## Macaca fascicularis SHMT1, Serine hydroxymethyltransferase [A0A2K5WHN6]

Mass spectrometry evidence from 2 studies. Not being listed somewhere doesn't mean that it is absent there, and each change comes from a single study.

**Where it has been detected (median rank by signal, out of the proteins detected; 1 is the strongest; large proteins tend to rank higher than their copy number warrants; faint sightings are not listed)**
- sperm; no. 760 of 1500 (1 study)
- spinal cord; no. 1800 of 5200 (1 study)
- cerebral cortex; no. 2900 of 5300 (1 study)